N-fatty-acyl-amino acid synthase/hydrolase PM20D1 (PM20D1) in Homo sapiens

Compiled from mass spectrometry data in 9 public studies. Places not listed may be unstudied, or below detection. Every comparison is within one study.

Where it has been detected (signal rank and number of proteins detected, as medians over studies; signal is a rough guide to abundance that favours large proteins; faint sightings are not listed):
  skin	rank 980 of 2400 (4 studies, 100 to 3200)
  skeletal muscle fibers	rank 1100 of 2200 (1 study)
  exocrine pancreas	rank 3100 of 6700 (1 study)
  melanoma	rank 3200 of 6100 (2 studies, 2700 to 3800)

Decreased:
  high-abundance-protein-depleted serum from adult humans | COVID-19 patients vs healthy controls | 1.5x (n=7)